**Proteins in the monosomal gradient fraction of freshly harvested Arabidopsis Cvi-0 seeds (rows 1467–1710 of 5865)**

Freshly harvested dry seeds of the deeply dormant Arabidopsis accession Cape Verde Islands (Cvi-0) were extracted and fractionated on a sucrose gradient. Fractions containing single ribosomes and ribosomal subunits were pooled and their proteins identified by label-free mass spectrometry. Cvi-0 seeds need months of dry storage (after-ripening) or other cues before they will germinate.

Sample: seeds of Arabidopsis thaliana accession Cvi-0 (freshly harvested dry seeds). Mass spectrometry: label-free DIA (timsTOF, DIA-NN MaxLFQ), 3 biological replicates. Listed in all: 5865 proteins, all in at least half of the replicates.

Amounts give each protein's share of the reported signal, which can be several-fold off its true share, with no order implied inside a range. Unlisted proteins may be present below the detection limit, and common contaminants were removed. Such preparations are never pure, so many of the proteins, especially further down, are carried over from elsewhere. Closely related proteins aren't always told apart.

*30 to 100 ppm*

| Gene | Accession | Name | Known location |
| --- | --- | --- | --- |
| AAE11/AAE20 | Q9C8D4 | Butyrate--CoA ligase AAE11, peroxisomal | peroxisome |
| AAE13 | Q8H151 | Malonate--CoA ligase | cytoplasm and nucleus |
| AATP2/AATP1 | P92935 | ADP,ATP carrier protein 2, chloroplastic | plastid and chloroplast |
| ABCC14 | Q9LZJ5 | ABC transporter C family member 14 | membrane |
| ABCE2 | Q8LPJ4 | ABC transporter E family member 2 | membrane |
| ACX1 | O65202 | Peroxisomal acyl-coenzyme A oxidase 1 | peroxisome |
| AHA1 | P20649 | ATPase 1, plasma membrane-type | cell membrane |
| AIG2LB | Q9FIX1 | AIG2-like protein B | cell membrane |
| ALDH10A8 | Q9S795 | Aminoaldehyde dehydrogenase ALDH10A8, chloroplastic | cytoplasm and plastid |
| ALPHAC-AD/ALPHA-ADR | Q8LPK4 | AP-2 complex subunit alpha-2 | membrane and coated pit |
| AP17 | Q84WL9 | AP-2 complex subunit sigma | cell membrane and membrane |
| AP22.17 | A0A1P8B7I6 | Late embryogenesis abundant (LEA) protein |  |
| APSE | F4JCI4 | Alpha-galactosidase |  |
| APX3 | Q42564 | L-ascorbate peroxidase 3 | peroxisome and glyoxysome membrane |
| ARFC1 | Q9LIK1 | ADP-ribosylation factor C1 |  |
| At1g19130 | Q8GYZ3 | RmlC-like jelly roll fold protein |  |
| At1g19430 | Q9LN50 | Probable methyltransferase PMT28 | Golgi |
| At1g19530 | Q93WK6 | DNA polymerase epsilon catalytic subunit A |  |
| At1g23750 | Q9ZUC0 | F5O8.30 protein |  |
| At1g31730 | Q8L7A9 | AP-4 complex subunit epsilon | Golgi and membrane |
| At1g49740 | Q9FXA0 | F14J22.5 protein |  |
| At1g52600 | Q9SSR2 | Signal peptidase complex catalytic subunit SEC11 |  |
| At1g60690 | O22707 | Probable aldo-keto reductase 3 |  |
| At1g62000 | Q39168 | UPF0540 protein At1g62000 |  |
| At1g62020/At2g21390 | Q94A40 | Coatomer subunit alpha-1 | cytoplasm and Golgi |
| At1g67300 | Q9FYG3 | Probable plastidic glucose transporter 2 | plastid and chloroplast |
| At1g69510 | Q9C787 | cAMP-regulated phosphoprotein 19-related protein |  |
| At1g70730 | Q9SGC1 | Probable phosphoglucomutase, cytoplasmic 2 | cytoplasm |
| At1g72340 | A0A1P8AVS2 | Translation initiation factor eIF2B subunit alpha |  |
| At1g73230 | Q9CAT7 | Nascent polypeptide-associated complex subunit beta |  |
| At1g74260 | Q9M8D3 | Probable phosphoribosylformylglycinamidine synthase, chloroplastic/mitochondrial | plastid and chloroplast |
| At2g04690 | A0A1P8AZ49 | Pyridoxamine 5'-phosphate oxidase family protein |  |
| At2g14835 | Q944Q6 | Expressed protein |  |
| At2g20760 | Q9SKU1 | Clathrin light chain 1 | cytoplasmic vesicle membrane and membrane |
| At2g21530 | Q8GWP4 | At2g21530 |  |
| At2g21820 | Q9SJ17 | At2g21820 |  |
| At2g26680 | O48783 | Expressed protein |  |
| At2g27680 | Q9ZUX0 | At2g27680/F15K20.22 |  |
| At2g31390 | Q9SID0 | Probable fructokinase-1 |  |
| At2g34040 | O22957 | Apoptosis inhibitory protein 5 (API5) |  |
| At2g39750 | O22285 | Probable methyltransferase PMT11 | Golgi |
| At2g43580 | O24598 | Endochitinase At2g43580 |  |
| At2g47640 | Q8RUH0 | Small nuclear ribonucleoprotein Sm D2 |  |
| At3g02730 | Q9XFH8 | Thioredoxin F1, chloroplastic | plastid and chloroplast |
| At3g04490 | A0A1I9LPW2 | Exportin-4 |  |
| At3g15980/At1g52360 | Q8L828 | Coatomer subunit beta'-3 | cytoplasm and Golgi |
| At3g16200 | Q9LU25 | DNA-directed RNA polymerase subunit beta |  |
| At3g21400 | Q9LIF6 | Dynein beta chain, ciliary protein |  |
| At3g26770 | Q9LW34 | Alcohol dehydrogenase-like protein |  |
| At3g27200 | Q8VY59 | At3g27200 |  |
| At3g53970 | Q9M330 | Probable proteasome inhibitor |  |
| At3g58140 | Q94K73 | Phenylalanine--tRNA ligase, chloroplastic/mitochondrial | plastid and chloroplast |
| At3g63540 | P82658 | Thylakoid lumenal 19 kDa protein, chloroplastic | plastid and chloroplast |
| At4g09670 | Q9SZ83 | Uncharacterized oxidoreductase At4g09670 |  |
| At4g27720 | Q9C5R0 | Molybdate-anion transporter |  |
| At4g28100 | Q9SUC9 | Uncharacterized GPI-anchored protein At4g28100 | cell membrane |
| At4g31480 | Q9SV21 | Coatomer subunit beta-1 | cytoplasm and Golgi |
| At4g32750 | Q8LA21 | At4g32750 |  |
| At4g36210 | B3H797 | Transmembrane/coiled-coil protein (DUF726) |  |
| At4g39280 | Q9T034 | Phenylalanine--tRNA ligase alpha subunit, cytoplasmic | cytoplasm and cytosol |
| At5g02560 | Q9LZ46 | Probable histone H2A.4 | nucleus and chromosome |
| At5g03795 | Q9FFN2 | Probable glycosyltransferase At5g03795 | Golgi |
| At5g08180 | Q9LEY9 | H/ACA ribonucleoprotein complex subunit 2-like protein | nucleus and nucleolus |
| At5g13360 | F4K2J2 | Auxin-responsive GH3 family protein |  |
| At5g13560 | Q8GY46 | At5g13560 |  |
| At5g14540 | B9DHK3 | AT5G14540 protein |  |
| At5g15610 | Q9LF21 | Eukaryotic translation initiation factor 3 subunit M |  |
| At5g15910 | Q949S7 | NAD(P)-binding Rossmann-fold superfamily protein |  |
| At5g16010 | Q9LFS3 | 3-oxo-5-alpha-steroid 4-dehydrogenase family protein |  |
| At5g17530 | A0A1P8BGI7 | phosphoglucomutase (alpha-D-glucose-1,6-bisphosphate-dependent) |  |
| At5g19370 | Q93WI0 | Rhodanese-like/PpiC domain-containing protein 12, chloroplastic | plastid and chloroplast |
| At5g27470 | Q39230 | Serine--tRNA ligase, cytoplasmic | cytoplasm and cytosol |
| At5g34940 | Q9FZP1 | Heparanase-like protein 3 | lysosome and secreted |
| At5g36230 | A0A1P8BB34 | ARM repeat superfamily protein |  |
| At5g37475 | Q8GRX2 | Eukaryotic translation initiation factor 3 subunit J |  |
| At5g44380 | Q9FKV0 | Berberine bridge enzyme-like 24 | secreted and cell wall |
| At5g49555 | F4K658 | Pyridine nucleotide-disulfide oxidoreductase domain-containing protein 2 |  |
| ATJ2/ATJ3 | P42825 | Chaperone protein dnaJ 2 | membrane |
| AXS2/AXS1 | Q9SGE0 | UDP-D-apiose/UDP-D-xylose synthase 2 | cytoplasm |
| BCE2 | Q9M7Z1 | Lipoamide acyltransferase component of branched-chain alpha-keto acid dehydrogenase complex, mitochondrial | mitochondrion |
| BIG | Q9SRU2 | Auxin transport protein BIG | membrane |
| BOB1 | Q9LV09 | Protein BOBBER 1 | cytoplasm and cytoplasmic granule |
| BSL3/BSL2 | Q9SHS7 | Serine/threonine-protein phosphatase BSL3 | nucleus |
| CARA | Q9LVW7 | Carbamoyl phosphate synthase small chain, chloroplastic | plastid and chloroplast |
| CBR1 | Q9ZNT1 | NADH--cytochrome b5 reductase 1 | mitochondrion |
| CBSX3 | Q9LEV3 | CBS domain-containing protein CBSX3, mitochondrial | mitochondrion |
| CCC1 | Q2UVJ5 | Cation-chloride cotransporter 1 | membrane |
| CHLP | Q9CA67 | Geranylgeranyl diphosphate reductase, chloroplastic | plastid and chloroplast |
| CLO | Q9LNC5 | 110 kDa U5 small nuclear ribonucleoprotein component CLO | nucleus |
| clpP1 | P56772 | Chloroplastic ATP-dependent Clp protease proteolytic subunit 1 | plastid and chloroplast |
| CLPR2 | Q9XJ36 | ATP-dependent Clp protease proteolytic subunit-related protein 2, chloroplastic | plastid and chloroplast |
| CLPT2 | Q8GW78 | ATP-dependent Clp protease ATP-binding subunit CLPT2, chloroplastic | plastid and chloroplast |
| COG2 | F4JRR1 | Conserved oligomeric Golgi complex subunit 2 | Golgi |
| COG8 | Q84K25 | Conserved oligomeric Golgi complex subunit 8 | Golgi |
| CP29B | Q9ZUU4 | RNA-binding protein CP29B, chloroplastic | plastid and chloroplast |
| CPSF160 | Q9FGR0 | Cleavage and polyadenylation specificity factor subunit 1 | nucleus |
| CRL1 | O22809 | NAD(P)-binding Rossmann-fold superfamily protein |  |
| CSD2 | O78310 | Superoxide dismutase [Cu-Zn] 2, chloroplastic | plastid and chloroplast |
| CSN2 | Q8W207 | COP9 signalosome complex subunit 2 | cytoplasm and nucleus |
| CSN4 | Q8L5U0 | COP9 signalosome complex subunit 4 | cytoplasm and nucleus |
| CSY2 | Q9LXS6 | Citrate synthase 2, peroxisomal | peroxisome |
| CURT1A | O04616 | Protein CURVATURE THYLAKOID 1A, chloroplastic | plastid and chloroplast |
| CXE12 | Q9SMN0 | Probable carboxylesterase 12 |  |
| CYOP | Q949P2 | Probable cytosolic oligopeptidase A | cytoplasm and cytosol |
| CYP19-3 | Q38867 | Peptidyl-prolyl cis-trans isomerase CYP19-3 | cytoplasm |
| CYP23 | Q8LDR3 | Peptidyl-prolyl cis-trans isomerase CYP23 | endoplasmic reticulum |
| CYP51G1 | Q9SAA9 | Sterol 14-demethylase | membrane |
| CYP704A1 | F4IV34 | Cytochrome P450, family 704, subfamily A, polypeptide 1 |  |
| CYP71B28 | Q9SAE3 | Cytochrome P450 71B28 | membrane |
| CYP71B37 | Q9LIP3 | Cytochrome P450 71B37 | membrane |
| CYSC1 | Q9S757 | Bifunctional L-3-cyanoalanine synthase/cysteine synthase C1, mitochondrial | mitochondrion |
| DAP | Q93ZN9 | LL-diaminopimelate aminotransferase, chloroplastic | plastid and chloroplast |
| DEK3 | Q9SUA1 | DEK domain-containing chromatin-associated protein 3 | nucleus and nucleolus |
| DHAR2 | Q9FRL8 | Glutathione S-transferase DHAR2 | cytoplasm and cytosol |
| DL4565C | Q93ZN3 | AT4g17070/dl4565c |  |
| DRG1 | Q9LQK0 | Developmentally-regulated G-protein 1 | cytoplasmic vesicle and cytoplasm |
| DRP1C | Q8LF21 | Phragmoplastin DRP1C | cytoplasm and cytoskeleton |
| ERD7 | O48832 | Protein EARLY-RESPONSIVE TO DEHYDRATION 7, chloroplastic | plastid and chloroplast |
| ETFQO | O22854 | Electron transfer flavoprotein-ubiquinone oxidoreductase, mitochondrial | mitochondrion |
| F4F15.340 | Q9SUY2 | AT3g52230/F4F15_340 |  |
| FAH | Q8RW90 | Fumarylacetoacetase |  |
| FOX3 | Q9FZC6 | Berberine bridge enzyme-like 5 | secreted and cell wall |
| G6PD6 | Q9FJI5 | Glucose-6-phosphate 1-dehydrogenase 6, cytoplasmic | cytoplasm and cytosol |
| GAPCP2/GAPCP1 | Q5E924 | Glyceraldehyde-3-phosphate dehydrogenase GAPCP2, chloroplastic | plastid and chloroplast |
| GBPL3 | F4KG14 | Guanylate-binding family protein |  |
| GC6 | B0F9L4 | Golgin candidate 6 | Golgi |
| GINT1 | Q84WB7 | Glucosamine inositolphosphorylceramide transferase 1 | membrane |
| GNTI | Q9XGM8 | Alpha-1,3-mannosyl-glycoprotein 2-beta-N-acetylglucosaminyltransferase | Golgi |
| GPX2 | O04922 | Probable glutathione peroxidase 2 | cytoplasm and cytosol |
| GSA1/GSA2 | P42799 | Glutamate-1-semialdehyde 2,1-aminomutase 1, chloroplastic | plastid and chloroplast |
| GSH2 | P46416 | Glutathione synthetase, chloroplastic | plastid and chloroplast |
| GSTF6/GSTF7 | P42760 | Glutathione S-transferase F6 | cytoplasm and cytosol |
| GSTU26 | Q9SHH8 | Glutathione S-transferase U26 | cytoplasm and cytosol |
| GSTZ1 | Q9ZVQ3 | Glutathione S-transferase Z1 | cytoplasm and cytosol |
| HIPL1 | Q9SSG3 | HIPL1 protein | cell membrane |
| HIPP26 | Q9SZN7 | Heavy metal-associated isoprenylated plant protein 26 | nucleus and cell membrane |
| HIR4 | Q9FHM7 | Hypersensitive-induced response protein 4 | cell membrane |
| HISN1B | Q8GSJ1 | ATP phosphoribosyltransferase 2, chloroplastic | plastid and chloroplast |
| HMT-2 | Q9M1W4 | Homocysteine S-methyltransferase 2 |  |
| HOP2 | Q5XEP2 | Hsp70-Hsp90 organizing protein 2 | cytoplasm and nucleus |
| HSA32 | Q8GWL1 | Protein HEAT-STRESS-ASSOCIATED 32 |  |
| HSK | Q8L7R2 | Homoserine kinase | plastid and chloroplast |
| HSP70-3 | O65719 | Heat shock 70 kDa protein 3 | cytoplasm and nucleus |
| IPMS1 | Q9LPR4 | 2-isopropylmalate synthase 1, chloroplastic | plastid and chloroplast |
| JMJ30 | Q8RWR1 | Lysine-specific demethylase JMJ30 | nucleus and cytoplasm |
| LEA26 | O80576 | At2g44060 |  |
| MCCA | Q42523 | Methylcrotonoyl-CoA carboxylase subunit alpha, mitochondrial | mitochondrion |
| MEC18.18 | Q9LHL7 | Aha1 domain-containing protein |  |
| MED24.18 | Q940I2 | Thioredoxin family protein |  |
| MES4 | O80474 | Methylesterase 4 |  |
| MES8 | O80475 | Methylesterase 8 |  |
| MIRO1 | Q8RXF8 | Mitochondrial Rho GTPase 1 | mitochondrion |
| MJJ3.7 | Q9FFK7 | Signal recognition particle receptor subunit beta |  |
| MKK2 | Q9S7U9 | Mitogen-activated protein kinase kinase 2 |  |
| MMN10.21 | F4JXE8 | K-stimulated pyrophosphate-energized sodium pump protein |  |
| MNS3 | Q93Y37 | Mannosyl-oligosaccharide 1,2-alpha-mannosidase MNS3 | Golgi |
| MPPalpha2/MPPalpha1 | O04308 | Probable mitochondrial-processing peptidase subunit alpha-2, chloroplastic/mitochondrial | plastid and chloroplast |
| MPPbeta | Q42290 | Probable mitochondrial-processing peptidase subunit beta, mitochondrial | mitochondrion |
| MRF3 | Q8W4Q4 | MA3 DOMAIN-CONTAINING TRANSLATION REGULATORY FACTOR 3 | nucleus and cytoplasm |
| MRO11.11 | Q9FF95 | At5g23850 |  |
| MSI4 | O22607 | WD-40 repeat-containing protein MSI4 | nucleus |
| MSR2 | Q0WPA5 | Protein MANNAN SYNTHESIS-RELATED 2 | Golgi |
| MTI20.11 | Q8L8S0 | At5g57860 |  |
| MVD2/MVD1 | F4JCU3 | Diphosphomevalonate decarboxylase MVD2, peroxisomal | peroxisome |
| NOP56 | Q9SGT7 | Nucleolar protein 56 |  |
| NPF2.13 | Q8RX77 | Protein NRT1/ PTR FAMILY 2.13 | cell membrane |
| NSF | Q9M0Y8 | Vesicle-fusing ATPase | cytoplasm |
| NTF2B | Q9C7F5 | Nuclear transport factor 2B | cytoplasm and nucleus |
| NTMC2T6.1 | Q93XX4 | C2 domain-containing protein At1g53590 | membrane |
| OOP | Q94AM1 | Organellar oligopeptidase A, chloroplastic/mitochondrial | mitochondrion and plastid |
| OVA9 | Q8W4F3 | Glutamine--tRNA ligase, cytoplasmic | cytoplasm and cytosol |
| P4H4 | Q8LAN3 | Probable prolyl 4-hydroxylase 4 | endoplasmic reticulum |
| P58IPK | Q9LYW9 | DnaJ protein P58IPK homolog | endoplasmic reticulum |
| PAB | Q94JY0 | Protein IN CHLOROPLAST ATPASE BIOGENESIS, chloroplastic | plastid and chloroplast |
| PAB4 | O22173 | Polyadenylate-binding protein 4 | cytoplasm and nucleus |
| PAP9 | Q9M2P7 | Probable plastid-lipid-associated protein 9, chloroplastic | plastid and chloroplast |
| PAT | Q9SIE1 | Bifunctional aspartate aminotransferase and glutamate/aspartate-prephenate aminotransferase | plastid and chloroplast |
| PBE1 | O23717 | Proteasome subunit beta type-5-A | cytoplasm and nucleus |
| PDS5C | Q8GUP3 | Sister chromatid cohesion protein PDS5 homolog C | nucleus |
| PDX13 | Q8L940 | Pyridoxal 5'-phosphate synthase subunit PDX1.3 | cytoplasm and cell membrane |
| PECT1 | Q9ZVI9 | Ethanolamine-phosphate cytidylyltransferase | mitochondrion |
| PER31 | Q9LHA7 | Peroxidase 31 | secreted |
| PFP-BETA1 | Q8W4M5 | Pyrophosphate--fructose 6-phosphate 1-phosphotransferase subunit beta 1 | cytoplasm |
| PME3 | O49006 | Pectinesterase/pectinesterase inhibitor 3 | secreted and extracellular space |
| PPD5 | P82715 | PsbP domain-containing protein 5, chloroplastic | plastid and chloroplast |
| PREP1 | Q9LJL3 | Presequence protease 1, chloroplastic/mitochondrial | plastid and chloroplast |
| PREP2/PREP1 | Q8VY06 | Presequence protease 2, chloroplastic/mitochondrial | plastid and chloroplast |
| PRF2 | Q42418 | Profilin-2 | cytoplasm and cytoskeleton |
| PRP8A | Q9SSD2 | Pre-mRNA-processing-splicing factor 8A | nucleus |
| PRS5 | O64888 | Ribose-phosphate pyrophosphokinase 5, chloroplastic | plastid and chloroplast |
| psbD | P56761 | Photosystem II D2 protein | plastid and chloroplast |
| PUX5 | Q7Y175 | Plant UBX domain-containing protein 5 |  |
| PXG5 | Q9CAB8 | Probable peroxygenase 5 | lipid droplet and microsome membrane |
| PYRB | P49077 | Aspartate carbamoyltransferase, chloroplastic | plastid and chloroplast |
| RABE1A/RABE1C/RABE1E | O24466 | Ras-related protein RABE1a | Golgi and cell membrane |
| RBGD2 | O22791 | Putative RNA-binding protein |  |
| RBP45C | Q93W34 | Polyadenylate-binding protein RBP45C | nucleus |
| RD19D | Q8VYS0 | Probable cysteine protease RD19D |  |
| RER1B | O48671 | Protein RER1B | membrane |
| RFC2 | Q9CAM7 | Replication factor C subunit 2 | nucleus |
| RGGA | O23523 | RGG repeats nuclear RNA binding protein A | cytoplasm and perinuclear region |
| RH38 | Q93ZG7 | DEAD-box ATP-dependent RNA helicase 38 | cytoplasm and nucleus |
| RHM1 | Q9SYM5 | Trifunctional UDP-glucose 4,6-dehydratase/UDP-4-keto-6-deoxy-D-glucose 3,5-epimerase/UDP-4-keto-L-rhamnose-reductase RHM1 | cytoplasm and cytosol |
| RLK902 | Q9LVI6 | Probable inactive receptor kinase RLK902 | cell membrane |
| RLP4 | F4HWL3 | Receptor-like protein 4 | cell membrane |
| rpl2-A | P56791 | Large ribosomal subunit protein uL2cz/uL2cy | plastid and chloroplast |
| RPL29 | Q9FJP3 | Large ribosomal subunit protein uL29c | plastid and chloroplast |
| RPS2D | Q9SCM3 | Small ribosomal subunit protein uS5w |  |
| S-ACP-DES5 | Q9M879 | Stearoyl-[acyl-carrier-protein] 9-desaturase 5, chloroplastic | plastid and chloroplast |
| SCPL42 | Q9FH05 | Serine carboxypeptidase-like 42 | secreted |
| SDP6 | Q9SS48 | Glycerol-3-phosphate dehydrogenase SDP6, mitochondrial | mitochondrion |
| SDR3c | O80714 | Short-chain dehydrogenase reductase 3c |  |
| SDRA | Q9S9W2 | Short-chain dehydrogenase/reductase SDRA | peroxisome |
| SDT | O80467 | Spermidine sinapoyl-CoA acyltransferase |  |
| SEC10a/SEC10b | X5JA13 | Exocyst complex component SEC10a | cytoplasm and cytosol |
| SEC24B | Q9M291 | Protein transport protein SEC24 B | cytoplasmic vesicle and copii-coated vesicle membrane |
| SEC6 | Q94AI6 | Exocyst complex component SEC6 | cytoplasm and cytosol |
| SEH | Q42566 | soluble epoxide hydrolase |  |
| SIA1 | Q8VZJ0 | Sialyltransferase-like protein 1 | Golgi |
| SKP1A/SKP1B | Q39255 | SKP1-like protein 1A | nucleus and cytoplasm |
| SLY1 | Q9SL48 | SEC1 family transport protein SLY1 |  |
| SNX1 | Q9FG38 | Sorting nexin 1 | cytoplasm and endosome membrane |
| SQS1 | P53799 | Squalene synthase 1 | endoplasmic reticulum |
| SRK2A/SRK2D/SRK2I/… | P43291 | Serine/threonine-protein kinase SRK2A |  |
| SWIB2 | O82326 | Expressed protein |  |
| SYNC3 | Q9SSK1 | Asparagine--tRNA ligase, cytoplasmic 3 | cytoplasm and cytosol |
| T12H20.10 | O82487 | Phosphoenolpyruvate carboxylase family protein |  |
| T22E16.90 | Q9M2T6 | glucan endo-1,3-beta-D-glucosidase |  |
| T5P19_110 | Q9LXZ4 | GroES-like zinc-binding alcohol dehydrogenase family protein |  |
| TIF3C1 | O49160 | Eukaryotic translation initiation factor 3 subunit C | cytoplasm |
| TL17 | P81760 | Thylakoid lumenal 17.4 kDa protein, chloroplastic | plastid and chloroplast |
| TOM2A | Q9C5W7 | Tobamovirus multiplication protein 2A | vacuole |
| TRXM2 | Q9SEU8 | Thioredoxin M2, chloroplastic | plastid and chloroplast |
| TUBB4 | P24636 | Tubulin beta-4 chain | cytoplasm and cytoskeleton |
| UBP5 | O22207 | Ubiquitin carboxyl-terminal hydrolase 5 |  |
| UCRY | Q94K78 | Cytochrome b-c1 complex subunit 10, mitochondrial | mitochondrion |
| UGT74F2 | O22822 | UDP-glycosyltransferase 74F2 |  |
| USP | Q9C5I1 | UDP-sugar pyrophosphorylase |  |
| UXS2 | Q9LZI2 | UDP-glucuronic acid decarboxylase 2 | Golgi |
| VDAC2 | Q9FJX3 | Mitochondrial outer membrane protein porin 2 | mitochondrion |
| VIK | Q9XI87 | Serine/threonine-protein kinase VIK | vacuole |
| VPS26B | Q9T091 | Vacuolar protein sorting-associated protein 26B | cytoplasm and endosome membrane |
| VPS35A | Q7X659 | Vacuolar protein sorting-associated protein 35A | cytoplasm and endosome membrane |
| VPS53 | Q0WQF4 | Vacuolar protein sorting-associated protein 53 A | cytoplasm and Golgi |